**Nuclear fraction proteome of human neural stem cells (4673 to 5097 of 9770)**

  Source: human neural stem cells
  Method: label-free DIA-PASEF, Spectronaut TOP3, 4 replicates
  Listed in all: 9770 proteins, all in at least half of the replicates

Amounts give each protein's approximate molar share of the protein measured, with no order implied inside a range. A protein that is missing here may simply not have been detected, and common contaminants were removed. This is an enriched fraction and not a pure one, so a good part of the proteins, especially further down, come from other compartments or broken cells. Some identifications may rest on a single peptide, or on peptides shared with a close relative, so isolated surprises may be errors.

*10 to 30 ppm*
  AAMP	usual location: cell membrane and cytoplasm
  ABT1	usual location: nucleus and nucleolus
  ACTR1B	usual location: cytoplasm and cytoskeleton
  ACVR1	usual location: membrane
  ADCY6	usual location: cell membrane and cell projection
  ADGRL1	usual location: cell membrane and cell projection
  AHCYL1	usual location: endoplasmic reticulum and cytoplasm
  AHCYL2	usual location: cytoplasm and microsome
  AIRIM	usual location: nucleus and cytoplasm
  ALDOC
  ALKBH2	usual location: nucleus and nucleolus
  AMPD2
  ANKLE2	usual location: endoplasmic reticulum
  ANKS1B	usual location: cytoplasm and nucleus
  ANKS6	usual location: cell projection and cilium
  ARFGAP1	usual location: cytoplasm and Golgi
  ARHGAP27	usual location: cytoplasm and membrane
  ARHGAP42
  ARHGEF1	usual location: cytoplasm and membrane
  ARL14EP	usual location: cytoplasm
  ARSK	usual location: secreted and lysosome
  AS3MT	usual location: cytoplasm and cytosol
  ASCC1	usual location: nucleus
  ASCC2	usual location: nucleus
  ATF7IP	usual location: nucleus
  ATG9A	usual location: preautophagosomal structure membrane and cytoplasmic vesicle
  ATP6V1H	usual location: cytoplasmic vesicle and clathrin-coated vesicle membrane
  ATRN	usual location: cell membrane and secreted
  AZGP1	usual location: secreted
  BBS7	usual location: cell projection and cilium membrane
  BCL2L1	usual location: mitochondrion and cytoplasmic vesicle
  BDH1	usual location: mitochondrion
  BIN1	usual location: nucleus and cytoplasm
  BLVRB	usual location: cytoplasm
  BRCC3	usual location: nucleus and cytoplasm
  BROX	usual location: nucleus
  BUB1	usual location: nucleus and chromosome
  C17orf113
  C3orf38
  C6orf120	usual location: secreted
  C6orf89	usual location: Golgi and midbody
  CASC3	usual location: cytoplasm and perinuclear region
  CCDC149
  CCDC25	usual location: cell membrane and endomembrane system
  CDK5RAP1	usual location: mitochondrion
  CDV3	usual location: cytoplasm
  CENPP	usual location: nucleus and chromosome
  CHMP5	usual location: cytoplasm and cytosol
  CHORDC1
  CIAO2B	usual location: nucleus and cytoplasm
  CKS1B
  CLCN7	usual location: lysosome
  CLDND1	usual location: cell junction and tight junction
  CLK3	usual location: nucleus and cytoplasm
  CNNM2	usual location: cell membrane
  COL4A1	usual location: secreted and extracellular space
  COLEC12	usual location: membrane
  COPS7A	usual location: cytoplasm and nucleus
  CORO2B	usual location: cytoplasm and cytoskeleton
  CREG1	usual location: secreted
  CREM	usual location: nucleus and cytoplasm
  CTSA	usual location: lysosome
  DAPK1	usual location: cytoplasm and cytoskeleton
  DCHS1	usual location: cell membrane
  DCPS	usual location: cytoplasm and nucleus
  DDA1
  DFFA	usual location: cytoplasm
  DGAT1	usual location: endoplasmic reticulum
  DHFR	usual location: mitochondrion and cytoplasm
  DHX29	usual location: cytoplasm
  DIS3L2	usual location: cytoplasm and p-body
  DMTF1	usual location: nucleus
  DNAAF10	usual location: dynein axonemal particle
  DNAJC1	usual location: endoplasmic reticulum and nucleus
  DOCK6	usual location: cytoplasm and perinuclear region
  DOLK	usual location: endoplasmic reticulum
  DOP1A	usual location: Golgi
  DVL2	usual location: cell membrane and cytoplasm
  DYNC2I2	usual location: cytoplasm and cytoskeleton
  E2F5	usual location: nucleus
  EAPP	usual location: cytoplasm and nucleus
  EARS2	usual location: mitochondrion
  EDC3	usual location: cytoplasm and p-body
  EEA1	usual location: cytoplasm and early endosome membrane
  EHD4	usual location: early endosome membrane and recycling endosome membrane
  ELOVL1	usual location: endoplasmic reticulum
  ELP1	usual location: cytoplasm and nucleus
  ENDOD1	usual location: secreted
  EPHX1	usual location: microsome membrane and endoplasmic reticulum
  EXOC3	usual location: cytoplasm and perinuclear region
  FAM107B
  FAM20B	usual location: Golgi
  FAM91A1	usual location: Golgi and cytoplasmic vesicle
  FBXL20	usual location: cytoplasm
  FECH	usual location: mitochondrion
  FMNL2	usual location: cytoplasm
  FN3KRP
  FNTA
  FOXO3	usual location: cytoplasm and cytosol
  FTH1	usual location: cytoplasm and lysosome
  FYN	usual location: cytoplasm and nucleus
  GAK	usual location: cytoplasm and perinuclear region
  GALNT12	usual location: Golgi
  GGT7	usual location: membrane
  GID8	usual location: cytoplasm and nucleus
  GLI2	usual location: nucleus and cytoplasm
  GLMN
  GLT8D1	usual location: membrane
  GM2A	usual location: lysosome
  GMPPB	usual location: cytoplasm
  GNB1L	usual location: cytoplasm and nucleus
  GOLGB1	usual location: Golgi
  GOLPH3	usual location: Golgi and mitochondrion
  GPATCH8
  GPBP1	usual location: nucleus and cytoplasm
  GPRASP2
  GPRC5B	usual location: cell membrane and cytoplasmic vesicle membrane
  GPX7	usual location: secreted
  GRAMD1A	usual location: endoplasmic reticulum and cell membrane
  GSK3A
  GSPT2	usual location: cytoplasm
  GTF2E2	usual location: nucleus
  GTF2H1	usual location: nucleus
  GUCY1B1	usual location: cytoplasm
  HABP4	usual location: nucleus and cytoplasm
  HDAC9	usual location: nucleus
  HEBP1	usual location: cytoplasm
  HEPH	usual location: basolateral cell membrane
  HES5	usual location: nucleus
  HMGCR	usual location: endoplasmic reticulum and peroxisome
  HSPB1	usual location: cytoplasm and nucleus
  HYCC1	usual location: cytoplasm and cytosol
  IDUA	usual location: lysosome
  IFT57	usual location: cell projection and cilium
  IFT81	usual location: cell projection and cilium
  IQGAP2
  ISOC1
  ITGAL	usual location: cell membrane
  JADE3
  JAM2	usual location: cell membrane and cell junction
  KAT2B	usual location: nucleus and cytoplasm
  KCT2	usual location: membrane
  KCTD18
  KIAA0319L	usual location: cytoplasmic granule membrane and Golgi
  KIAA2013	usual location: membrane
  KIF11	usual location: cytoplasm and cytoskeleton
  KIF21A	usual location: cytoplasm and cytoskeleton
  KIRREL2	usual location: cell membrane
  KIT	usual location: cell membrane and cytoplasm
  KYAT3
  LACTB2	usual location: mitochondrion
  LAMTOR4	usual location: lysosome
  LAP3	usual location: cytoplasm
  LARP4	usual location: cytoplasm and stress granule
  LARS2	usual location: mitochondrion
  LDAH	usual location: lipid droplet and endoplasmic reticulum
  LEF1	usual location: nucleus
  LEPROTL1	usual location: membrane
  LGMN	usual location: lysosome
  LHX5	usual location: nucleus
  LIMCH1	usual location: cytoplasm and cytoskeleton
  LIMK2	usual location: cytoplasm and cytoskeleton
  LIN7A	usual location: cell membrane and basolateral cell membrane
  LMO4
  LPP	usual location: nucleus and cytoplasm
  LRCH4	usual location: cell membrane
  LRP6	usual location: cell membrane and endoplasmic reticulum
  LTV1	usual location: cytoplasm
  LYPLAL1	usual location: cytoplasm and cytosol
  LYZ	usual location: secreted
  MAP2K2	usual location: cytoplasm and membrane
  MAP3K20	usual location: cytoplasm and nucleus
  MARS2	usual location: mitochondrion
  MED13	usual location: nucleus
  MED15	usual location: cytoplasm and nucleus
  MED19	usual location: nucleus
  MED30	usual location: nucleus
  MEF2A	usual location: nucleus
  MEGF8	usual location: membrane
  MEIS1	usual location: nucleus
  METTL15	usual location: mitochondrion
  METTL9	usual location: endoplasmic reticulum and mitochondrion
  MFN1	usual location: mitochondrion and cytoplasm
  MFN2	usual location: mitochondrion
  MFSD1	usual location: lysosome
  MGAT1	usual location: Golgi and cytoplasm
  MICOS10	usual location: mitochondrion
  MID1	usual location: cytoplasm and cytoskeleton
  MINK1	usual location: cytoplasm and postsynaptic density
  MLYCD	usual location: cytoplasm and mitochondrion
  MPI	usual location: cytoplasm
  MRAS	usual location: cell membrane
  MRM2	usual location: mitochondrion
  MRPL48	usual location: mitochondrion
  MRPL54	usual location: mitochondrion
  MRPS14	usual location: mitochondrion
  MRPS21	usual location: mitochondrion
  MRPS26	usual location: mitochondrion
  MRPS35	usual location: mitochondrion
  MSANTD4
  MTBP
  MTMR2	usual location: cytoplasm and early endosome membrane
  MYO10	usual location: cytoplasm and cytosol
  MZT2B	usual location: cytoplasm and cytoskeleton
  N4BP3	usual location: cytoplasmic vesicle and cell projection
  NAALAD2	usual location: cell membrane
  NAF1	usual location: cytoplasm and nucleus
  NCAPH2	usual location: nucleus and chromosome
  NCK2	usual location: cytoplasm and endoplasmic reticulum
  NDE1	usual location: cytoplasm and cytoskeleton
  NDUFA2	usual location: mitochondrion
  NDUFAF4	usual location: mitochondrion and membrane
  NDUFB7	usual location: mitochondrion
  NFATC1	usual location: cytoplasm and nucleus
  NHERF2	usual location: endomembrane system and nucleus
  NIF3L1	usual location: cytoplasm and nucleus
  NIT2	usual location: cytoplasm
  NKTR	usual location: cell membrane
  NME7	usual location: cytoplasm and cytoskeleton
  NMT2	usual location: cytoplasm and membrane
  NOPCHAP1	usual location: nucleus
  NOTCH2	usual location: cell membrane and nucleus
  NR1H2	usual location: nucleus
  NUBPL	usual location: mitochondrion
  NXT2	usual location: nucleus and cytoplasm
  OBSL1	usual location: cytoplasm and cytoskeleton
  ORAI1	usual location: cell membrane and basolateral cell membrane
  OSBPL5	usual location: endoplasmic reticulum
  PACC1	usual location: cell membrane
  PACS1	usual location: Golgi
  PACS2	usual location: endoplasmic reticulum and mitochondrion
  PARD6G	usual location: cytoplasm and cell membrane
  PARS2	usual location: mitochondrion
  PATL1	usual location: cytoplasm and p-body
  PC	usual location: mitochondrion
  PCDHA3	usual location: cell membrane
  PDPN	usual location: membrane and cell projection
  PDPR	usual location: mitochondrion
  PDXK	usual location: cytoplasm and cytosol
  PEF1	usual location: cytoplasm and endoplasmic reticulum
  PEX10	usual location: peroxisome
  PEX19	usual location: cytoplasm and peroxisome
  PGAP2	usual location: Golgi
  PGM1	usual location: cytoplasm
  PHF12	usual location: nucleus
  PHRF1
  PIGBOS1	usual location: mitochondrion
  PIP4K2A	usual location: cell membrane and nucleus
  PIP5K1A	usual location: cell membrane and cytoplasm
  PIR	usual location: nucleus and cytoplasm
  PLGRKT	usual location: cell membrane
  PLPP6	usual location: endoplasmic reticulum and nucleus
  PM20D2
  PNMA2	usual location: nucleus and nucleolus
  PNPLA8	usual location: endoplasmic reticulum and mitochondrion
  POF1B	usual location: cell junction and tight junction
  POGLUT3	usual location: endoplasmic reticulum
  PPP1R12B	usual location: cytoplasm and cytoskeleton
  PPP2R3C	usual location: nucleus and cytoplasm
  PPP3CB	usual location: cytoplasm
  PRKCI	usual location: cytoplasm and membrane
  PSENEN	usual location: endoplasmic reticulum and Golgi
  PTGR1	usual location: cytoplasm
  PTPRK	usual location: cell junction and adherens junction
  PXK	usual location: cytoplasm and cell membrane
  PXMP2	usual location: peroxisome
  QDPR
  QSOX2	usual location: membrane and secreted
  RAB4B	usual location: cell membrane and early endosome membrane
  RAB9A	usual location: cell membrane and endoplasmic reticulum
  RAD23A	usual location: nucleus
  RALGAPB
  RANBP9	usual location: cytoplasm and nucleus
  RASA1	usual location: cytoplasm
  RBM4B	usual location: nucleus and nucleolus
  RBMS2	usual location: nucleus
  RBPMS	usual location: nucleus and cytoplasm
  RBPMS2	usual location: cytoplasm and nucleus
  RC3H1	usual location: cytoplasm and p-body
  REST	usual location: nucleus and cytoplasm
  RFLNA	usual location: cytoplasm and cytoskeleton
  RFXANK	usual location: cytoplasm and nucleus
  RIDA	usual location: cytoplasm and nucleus
  RIMOC1	usual location: cytoplasm and cytosol
  RNASEH2B	usual location: nucleus
  RND3	usual location: Golgi
  RNF126	usual location: cytoplasm and nucleus
  RNF150	usual location: membrane
  RNF168	usual location: nucleus
  RNF220	usual location: cytoplasm and nucleus
  RNF5	usual location: cell membrane and mitochondrion
  ROR1	usual location: membrane and cell projection
  RPL37	usual location: cytoplasm
  RRP36	usual location: nucleus and nucleolus
  RTN1	usual location: endoplasmic reticulum and Golgi
  RUFY3	usual location: cytoplasm and endomembrane system
  S100A11	usual location: cytoplasm and nucleus
  SACS	usual location: cytoplasm
  SCLY	usual location: cytoplasm and cytosol
  SCO1	usual location: mitochondrion
  SCO2	usual location: mitochondrion
  SCUBE3	usual location: secreted and cell surface
  SDF2L1	usual location: endoplasmic reticulum
  SDHD	usual location: mitochondrion
  SEC23IP	usual location: cytoplasmic vesicle and copii-coated vesicle membrane
  SEC24A	usual location: cytoplasmic vesicle and copii-coated vesicle membrane
  SELENOK	usual location: endoplasmic reticulum and cell membrane
  SEPTIN8	usual location: cytoplasm and cytoskeleton
  SERAC1	usual location: mitochondrion and endoplasmic reticulum
  SERINC5	usual location: cell membrane and cytoplasm
  SERPINE2	usual location: secreted and extracellular space
  SETD5	usual location: nucleus and chromosome
  SIPA1L3	usual location: apical cell membrane
  SIRT3	usual location: mitochondrion
  SLC18B1	usual location: cytoplasmic vesicle and secretory vesicle membrane
  SLC25A29	usual location: mitochondrion
  SLC26A6	usual location: cell membrane and apical cell membrane
  SLC35B2	usual location: Golgi
  SLC37A3	usual location: endoplasmic reticulum and lysosome
  SLC39A1	usual location: cell membrane and endoplasmic reticulum
  SLX4	usual location: nucleus
  SMAD1	usual location: cytoplasm and nucleus
  SMIM20	usual location: mitochondrion and secreted
  SNAP29	usual location: cytoplasm and Golgi
  SNN	usual location: mitochondrion
  SNTB1	usual location: cell membrane and sarcolemma
  SNX1	usual location: endosome membrane and Golgi
  SNX2	usual location: early endosome membrane and cell projection
  SORD	usual location: mitochondrion and cell projection
  SOWAHA
  SOX9	usual location: nucleus
  SP8	usual location: nucleus
  SPATS2L	usual location: cytoplasm and nucleus
  SPC24	usual location: nucleus and chromosome
  SPG21	usual location: cytoplasm and cytosol
  SPIN2B	usual location: nucleus
  SPTLC2	usual location: endoplasmic reticulum
  SREK1IP1
  SRR
  SRSF8	usual location: nucleus
  STAMBP	usual location: nucleus and membrane
  STAT3	usual location: cytoplasm and nucleus
  STIM2	usual location: endoplasmic reticulum
  STON2	usual location: cytoplasm and membrane
  STXBP2
  SUCLG2	usual location: mitochondrion
  TAF10	usual location: nucleus
  TAF3	usual location: nucleus
  TCF3	usual location: nucleus
  TCF7L2	usual location: nucleus and pml body
  TCTN2	usual location: membrane and cytoplasm
  TEF	usual location: nucleus
  TEX30
  TFB2M	usual location: mitochondrion
  TGFBR1	usual location: cell membrane and cell junction
  TGS1	usual location: cytoplasm and nucleus
  THNSL1
  THOP1	usual location: cytoplasm
  TIGAR	usual location: cytoplasm and nucleus
  TLCD1	usual location: cell membrane
  TLE5	usual location: nucleus
  TMED3	usual location: endoplasmic reticulum and Golgi
  TMEM131	usual location: membrane
  TMEM165	usual location: Golgi
  TMEM35B	usual location: membrane
  TMEM47	usual location: membrane and cell junction
  TMEM50A	usual location: membrane
  TMEM50B	usual location: endoplasmic reticulum and Golgi
  TMEM63B	usual location: cell membrane and endoplasmic reticulum
  TNRC18
  TRAF2	usual location: cytoplasm
  TRAPPC3	usual location: Golgi and endoplasmic reticulum
  TRIP10	usual location: cytoplasm and cytoskeleton
  TSEN15	usual location: nucleus and nucleolus
  TSPAN15	usual location: cell membrane and late endosome membrane
  TTC7A	usual location: cytoplasm and cell membrane
  TUSC3	usual location: endoplasmic reticulum
  UAP1L1
  UBA3
  UBAP2	usual location: nucleus and chromosome
  UBE4A	usual location: cytoplasm
  UCHL3	usual location: cytoplasm
  UGGT2	usual location: endoplasmic reticulum
  UNC13B	usual location: cytoplasm and membrane
  USE1	usual location: endoplasmic reticulum
  USP16	usual location: nucleus and cytoplasm
  USP28	usual location: nucleus and nucleoplasm
  USP54
  VIPAS39	usual location: cytoplasm and cytoplasmic vesicle
  VPS33A	usual location: cytoplasmic vesicle and late endosome membrane
  VPS4B	usual location: late endosome membrane
  VPS51	usual location: Golgi and recycling endosome
  VRTN	usual location: nucleus
  VWA5A
  VWA8	usual location: mitochondrion and peroxisome
  WASHC5	usual location: cytoplasm and cytosol
  WBP2	usual location: cytoplasm and nucleus
  WDR37	usual location: cytoplasm and nucleus
  WDR54	usual location: vesicle and cytoplasm
  WDR83	usual location: cytoplasm and lysosome
  WNT5A	usual location: secreted and extracellular space
  XPA	usual location: nucleus
  YBEY	usual location: nucleus
  YRDC	usual location: cytoplasm and mitochondrion
  ZBED5
  ZC3H8	usual location: nucleus
  ZDHHC20	usual location: Golgi and cell membrane
  ZFC3H1	usual location: nucleus
  ZFHX4	usual location: nucleus
  ZFP36L1	usual location: nucleus and cytoplasm
  ZFP62	usual location: nucleus
  ZGPAT	usual location: nucleus
  ZIC2	usual location: nucleus and cytoplasm
  ZNF444	usual location: nucleus
  ZNF483	usual location: nucleus
  ZNF581	usual location: nucleus
  ZNF613	usual location: nucleus
  ZNF668	usual location: nucleus
  ZNF691	usual location: nucleus
  ZNF777	usual location: nucleus
  ZNF8	usual location: nucleus
  ZNF93	usual location: nucleus
  ZPR1	usual location: nucleus and nucleolus
  ZSCAN26	usual location: nucleus
  ZWINT	usual location: nucleus and chromosome